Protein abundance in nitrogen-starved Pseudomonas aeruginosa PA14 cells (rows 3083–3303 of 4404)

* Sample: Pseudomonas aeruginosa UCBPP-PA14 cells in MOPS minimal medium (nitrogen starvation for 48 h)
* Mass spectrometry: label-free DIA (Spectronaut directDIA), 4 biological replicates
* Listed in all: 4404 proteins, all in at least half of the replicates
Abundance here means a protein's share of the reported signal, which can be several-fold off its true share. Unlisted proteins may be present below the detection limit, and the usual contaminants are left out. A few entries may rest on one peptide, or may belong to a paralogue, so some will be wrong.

* PA14_26270 – Putative transcriptional regulator  7.8 ppm
* nuoJ – NADH-quinone oxidoreductase subunit J  7.8 ppm
* clpS – ATP-dependent Clp protease adapter protein ClpS  7.7 ppm
* pgpA – Phosphatidylglycerophosphatase A  7.7 ppm
* aguB – N-carbamoylputrescine amidohydrolase  7.7 ppm
* PA14_36280 – Putative antibiotic biosynthesis monooxygenase  7.7 ppm
* ogt – Methylated-DNA--protein-cysteine methyltransferase  7.7 ppm
* PA14_00980 – FHA domain-containing protein  7.7 ppm
* PA14_03510 – Cupin_2 domain-containing protein  7.7 ppm
* PA14_35970 – Probable Acyl-CoA dehydrogenase  7.6 ppm
* PA14_12690 – Possible glyoxalase  7.6 ppm
* PA14_50330 – Methyltranfer_dom domain-containing protein  7.6 ppm
* PA14_00830 – FGE-sulfatase domain-containing protein  7.6 ppm
* PA14_24240 – Rhomboid family intramembrane serine protease  7.6 ppm
* PA14_09570 – Putative LysR-family transcriptional regulator  7.6 ppm
* PA14_14520 – Putative membrane protein  7.6 ppm
* PA14_33220 – HlyD_D23 domain-containing protein  7.6 ppm
* pscJ – Lipoprotein  7.6 ppm
* PA14_71390 – Putative membrane protein  7.5 ppm
* PA14_57080 – Putative methyltransferase  7.5 ppm
* PA14_16880 – Putative permease of ABC transporter  7.5 ppm
* PA14_62660 – DUF2845 domain-containing protein  7.5 ppm
* hisC – Putative aminotransferase  7.5 ppm
* PA14_45880 – Putative two-component response regulator  7.5 ppm
* PA14_26930 – Transglutaminase-like domain protein  7.5 ppm
* cysW – Sulfate transport protein CysW  7.5 ppm
* cobN – Cobalamin biosynthetic protein CobN  7.4 ppm
* metQ-l – Putative ABC transporter, periplasmic binding protein  7.4 ppm
* PA14_26420 – Putative TonB-dependent receptor  7.4 ppm
* csuD – Putative type 1 pili usher protein CsuD  7.4 ppm
* PA14_10320 – Putative transcriptional regulator  7.4 ppm
* PA14_04330 – Putative integral membrane protein  7.4 ppm
* PA14_03285 – DUF3322 and DUF2220 domain-containing protein  7.4 ppm
* speH – S-adenosylmethionine decarboxylase proenzyme  7.4 ppm
* PA14_37170 – DUF2855 family protein  7.4 ppm
* PA14_10560 – DUF934 domain-containing protein  7.4 ppm
* PA14_04700 – Sel1 repeat family protein  7.3 ppm
* cysT – Sulfate transport system permease protein CysT  7.3 ppm
* PA14_12890 – Possible phosphatase/hydrolase  7.3 ppm
* PA14_67200 – Sel1 repeat family protein  7.3 ppm
* PA14_43150 – Transmembrane protein  7.3 ppm
* PA14_24180 – Chromosome partitioning protein ParA  7.3 ppm
* PA14_42200 – RraB domain-containing protein  7.3 ppm
* PA14_12990 – Probable choline transporter  7.3 ppm
* PA14_26640 – Putative very-long-chain acyl-CoA synthetase  7.3 ppm
* PA14_20900 – Putative MFS transporter  7.3 ppm
* yaeL – Zinc metalloprotease  7.3 ppm
* PA14_24210 – DUF1853 family protein  7.2 ppm
* gltG – Putative permease of ABC sugar transporter  7.2 ppm
* PA14_68390 – Putative hydrolase  7.2 ppm
* PA14_73090 – Putative beta-lactamase  7.2 ppm
* PA14_46420 – Putative short-chain dehydrogenase  7.2 ppm
* PA14_64580 – Sensor protein  7.2 ppm
* yhhW – Putative pirin protein  7.2 ppm
* PA14_48410 – APH domain-containing protein  7.2 ppm
* PA14_26990 – Terminase  7.2 ppm
* PA14_71670 – Putative membrane protein  7.2 ppm
* PA14_64000 – Putative translation initiation factor SUI1  7.2 ppm
* PA14_16390 – Putative glucose-methanol-choline oxidoreductase  7.2 ppm
* ypuG – Segregation and condensation protein A  7.1 ppm
* norM – Putative multidrug efflux transporter  7.1 ppm
* PA14_21210 – Phosphoethanolamine transferase EptA  7.1 ppm
* xcpV – Type II secretion system protein I  7.1 ppm
* PA14_57900 – 3-deoxy-D-manno-octulosonate 8-phosphate phosphatase KdsC  7.1 ppm
* nirB – Assimilatory nitrite reductase large subunit  7.1 ppm
* phzB1 – Probable phenazine biosynthesis protein  7.1 ppm
* rbsC – Ribose ABC transporter, permease protein  7.1 ppm
* PA14_56140 – DUF4350 domain-containing protein  7.1 ppm
* PA14_39790 – Uncharacterized protein  7 ppm
* PA14_72020 – Glycosyltransferase  7 ppm
* PA14_61960 – Uncharacterized protein  7 ppm
* cpaF2 – Putative type II secretion system protein  7 ppm
* PA14_51190 – Thiolase_C domain-containing protein  6.9 ppm
* spuA – Glutamine amidotransferase  6.9 ppm
* PA14_69020 – TIGR02449 family protein  6.9 ppm
* trmD – tRNA (guanine-N(1)-)-methyltransferase  6.9 ppm
* PA14_06880 – Putative transcriptional regulator, LysR family  6.9 ppm
* PA14_58230 – DUF2135 domain-containing protein  6.9 ppm
* PA14_49150 – Probable transcriptional regulator  6.9 ppm
* PA14_72890 – Putative transcriptional regulator  6.9 ppm
* ygiM – Putative SH3 domain protein  6.9 ppm
* potD – Polyamine ABC transporter protein  6.9 ppm
* PA14_35250 – Putative transcriptional regulator, LysR family  6.9 ppm
* PA14_01870 – Putative TonB-dependent receptor  6.9 ppm
* PA14_35990 – FadE36, possible aminoglycoside phosphotransferase  6.8 ppm
* PA14_61110 – NTP_transf_3 domain-containing protein  6.8 ppm
* PA14_38210 – Putative methylase  6.8 ppm
* PA14_59150 – Single-stranded DNA-binding protein  6.8 ppm
* PA14_05910 – Putative bacterial periplasmic transport system  6.8 ppm
* PA14_56450 – Putative amidase  6.8 ppm
* PA14_47270 – Putative LysR family transcriptional regulator  6.8 ppm
* mttC – Secretion protein MttC  6.8 ppm
* pyc – Putative pyruvate carboxylase  6.7 ppm
* orfN – Putative group 4 glycosyl transferase  6.7 ppm
* PA14_51020 – DUF2384 domain-containing protein  6.7 ppm
* PA14_17790 – Putative LysR-family transcriptional regulator  6.7 ppm
* kgtP – Putative MFS dicarboxylate transporter  6.7 ppm
* PA14_55050 – Possible TonB-dependent receptor  6.7 ppm
* PA14_59550 – Uncharacterized protein  6.7 ppm
* PA14_53730 – Probable transcriptional regulator  6.7 ppm
* PA14_15650 – HTH araC/xylS-type domain-containing protein  6.7 ppm
* PA14_51060 – Transcription elongation factor GreAB  6.7 ppm
* PA14_57250 – DUF721 domain-containing protein  6.6 ppm
* pqsB – PqsB  6.6 ppm
* PA14_41500 – Putative lyase  6.6 ppm
* PA14_56870 – DUF1513 domain-containing protein  6.6 ppm
* PA14_56130 – Protein-glutamine gamma-glutamyltransferase-like C-terminal domain-containing protein  6.5 ppm
* yedE – Putative transport permease protein  6.5 ppm
* ubiC – Probable chorismate pyruvate-lyase  6.5 ppm
* PA14_34070 – Type VI secretion system contractile sheath small subunit  6.5 ppm
* PA14_20880 – SelT/SelW/SelH family protein  6.5 ppm
* PA14_53090 – Probable transcriptional regulator  6.5 ppm
* dctB – Histidine kinase  6.5 ppm
* PA14_72230 – Probable Na+/Pi symporter  6.5 ppm
* PA14_48810 – Putative transcriptional regulator, Sir2 family  6.5 ppm
* proW – Putative amino acid transporter permease protein  6.5 ppm
* PA14_07140 – Uncharacterized protein  6.4 ppm
* PA14_01220 – Uncharacterized protein  6.4 ppm
* PA14_40570 – Putative two-component response regulator  6.4 ppm
* PA14_33290 – Bro-N domain-containing protein  6.4 ppm
* PA14_15240 – Putative transcriptional regulator, LysR family  6.4 ppm
* PA14_65950 – Putative transcriptional regulator  6.3 ppm
* PA14_03120 – Putative transcriptional regulator  6.3 ppm
* PA14_16280 – Putative transciptional regulator  6.3 ppm
* drgA – Putative nitroreductase  6.3 ppm
* PA14_68920 – Putative transcriptional regulator, LysR family  6.3 ppm
* PA14_01680 – Putative permease of ABC transporter  6.3 ppm
* coxA – Cytochrome c oxidase subunit 1  6.2 ppm
* PA14_07330 – DUF805 domain-containing protein  6.2 ppm
* PA14_16380 – Putative LysR-family transcriptional regulator  6.2 ppm
* msrP – Protein-methionine-sulfoxide reductase catalytic subunit MsrP  6.2 ppm
* mutY – Adenine DNA glycosylase  6.2 ppm
* xqhA – Secretion protein XqhA  6.2 ppm
* gdhA – Glutamate dehydrogenase  6.2 ppm
* phzH – Potential phenazine-modifying enzyme  6.2 ppm
* phhA – Phe-4-monooxygenase  6.2 ppm
* PA14_41260 – Putative two-component response regulator  6.2 ppm
* flhB – Flagellar biosynthetic protein FlhB  6.2 ppm
* ligT – RNA 2',3'-cyclic phosphodiesterase  6.1 ppm
* PA14_72940 – Putative sodium/proton antiporter  6.1 ppm
* PA14_38680 – Putative transcriptional regulator, LysR family  6.1 ppm
* PA14_54770 – DUF4824 family protein  6.1 ppm
* PA14_65050 – Putative putative cysteine protease  6.1 ppm
* PA14_05580 – Nucleotide-diphospho-sugar transferase  6.1 ppm
* PA14_41860 – Glutaredoxin  6 ppm
* pauA – Pimeloyl-CoA synthetase  6 ppm
* lysP – APC family lysine-specific permease  6 ppm
* PA14_13200 – CHAD domain-containing protein  6 ppm
* PA14_00550 – Putative membrane protein  6 ppm
* PA14_72010 – Putative glycosyltransferase  5.9 ppm
* PA14_14280 – Putative transcriptional regulator, LysR family  5.9 ppm
* phnN – Ribose 1,5-bisphosphate phosphokinase PhnN  5.9 ppm
* PA14_22770 – Translation initiation factor 2 (IF-2, GTPase)  5.9 ppm
* PA14_15850 – MutT/nudix family protein  5.9 ppm
* PA14_07380 – DUF6985 domain-containing protein  5.9 ppm
* PA14_32880 – Methyltransf_25 domain-containing protein  5.9 ppm
* PA14_39770 – Putative regulatory protein  5.9 ppm
* PA14_37410 – Methyltransferase  5.9 ppm
* PA14_28320 – Putative transcriptional regulator, TetR family  5.9 ppm
* PA14_65160 – Putative membrane protein  5.8 ppm
* PA14_53720 – Probable transcriptional regulator  5.8 ppm
* PA14_32500 – Putative TetR-family transcriptional regulator  5.8 ppm
* cioB – CioB, cyanide insensitive terminal oxidase  5.8 ppm
* PA14_49810 – DUF4234 domain-containing protein  5.8 ppm
* ycaL – Putative putative Zn-dependent protease with chaperone function  5.8 ppm
* PA14_72980 – Putative GTPases (G3E family)  5.8 ppm
* yecS – Putative permease of ABC transporter  5.8 ppm
* PA14_49110 – Probable transcriptional regulator  5.8 ppm
* pilS2 – Type IV B pilus protein  5.8 ppm
* xseB – Exodeoxyribonuclease 7 small subunit  5.8 ppm
* PA14_56280 – GGDEF domain-containing protein  5.8 ppm
* PA14_67860 – Putative ABC-type amino acid transporter  5.8 ppm
* pqsA – Probable coenzyme A ligase  5.8 ppm
* PA14_12860 – Nitroreductase domain-containing protein  5.8 ppm
* phnP – Putative phosphonate metabolism protein  5.7 ppm
* hpcH – Putative 2,4-dihydroxyhept-2-ene-1,7-dioic acid aldolase  5.7 ppm
* fadH1 – 2,4-dienoyl-CoA reductase FadH1  5.7 ppm
* PA14_67370 – Putative ABC-type phosphate/phosphonate transport system, periplasmic component  5.7 ppm
* PA14_21970 – Probable transcriptional regulator  5.7 ppm
* nosZ – Nitrous-oxide reductase  5.7 ppm
* PA14_58720 – Pilus assembly protein  5.7 ppm
* fruA – Phosphotransferase system, fructose-specific IIBC component  5.7 ppm
* hpcC – 5-carboxy-2-hydroxymuconate semialdehyde dehydrogenase  5.6 ppm
* gbdR – HTH-type transcriptional regulator GbdR  5.6 ppm
* yehS – Uncharacterized protein  5.6 ppm
* PA14_52880 – MmgE/PrpD family protein  5.6 ppm
* fleR – Two-component response regulator  5.6 ppm
* PA14_49740 – Uncharacterized protein  5.6 ppm
* PA14_03560 – Secreted protein  5.5 ppm
* PA14_56040 – Putative deacetylase  5.5 ppm
* PA14_57820 – BolA family transcriptional regulator  5.5 ppm
* PA14_59940 – FtsK domain-containing protein  5.5 ppm
* PA14_61150 – Putative oxidoreductase  5.5 ppm
* PA14_49990 – Transcriptional regulator SutA RNAP-binding domain-containing protein  5.5 ppm
* phzG2 – Probable pyridoxamine 5'-phosphate oxidase  5.5 ppm
* bioC – Malonyl-[acyl-carrier protein] O-methyltransferase  5.5 ppm
* PA14_32350 – Ankyrin repeat domain-containing protein  5.5 ppm
* aphA – Acetylpolyamine aminohydrolase  5.4 ppm
* ampD – Beta-lactamase expression regulator  5.4 ppm
* PA14_60240 – MYND finger  5.4 ppm
* trhO – tRNA uridine(34) hydroxylase  5.4 ppm
* glpD – Glycerol-3-phosphate dehydrogenase  5.4 ppm
* pslL – Possible acetyltransferase  5.4 ppm
* alkB – Putative alkylated DNA repair protein  5.4 ppm
* PA14_13050 – DUF2474 domain-containing protein  5.4 ppm
* toxR – Putative LysR-family transcriptional activator  5.4 ppm
* PA14_54010 – Probable transcriptional regulator  5.4 ppm
* PA14_09950 – Putative oxidoreductase  5.3 ppm
* rnhB – Ribonuclease HII  5.3 ppm
* PA14_51630 – Possible transposase  5.3 ppm
* PA14_34050 – Type VI secretion system contractile sheath large subunit  5.3 ppm
* PA14_27470 – Putative zinc carboxypeptidase  5.3 ppm
* PA14_07900 – Putative permease of ABC transporter  5.3 ppm
* PA14_56030 – Putative glycosyl transferase  5.3 ppm
* pslH – Possible glycosyltransferase  5.3 ppm
* glpT – Glycerol-3-phosphate transporter  5.3 ppm
* PA14_49860 – Uncharacterized protein  5.3 ppm
* PA14_06210 – Putative transcriptional regulator  5.3 ppm
* PA14_44240 – Putative glutamine synthetase  5.3 ppm
* PA14_56520 – Amidase  5.3 ppm
* PA14_19940 – Secreted protein  5.3 ppm